P0683F02.4-1 – Pleckstrin homology (PH) domain-containing protein-like in Oryza sativa

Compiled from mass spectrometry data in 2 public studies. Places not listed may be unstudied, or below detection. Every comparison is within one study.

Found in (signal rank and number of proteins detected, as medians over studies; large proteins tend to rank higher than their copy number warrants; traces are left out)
- leaf  no. 3700 of 7700 (2 studies, 3400 to 3900)
- seed  no. 4100 of 6000 (1 study)

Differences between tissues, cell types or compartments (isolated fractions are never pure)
- seed vs leaf [Oryza sativa]: 1.7× lower (n=3)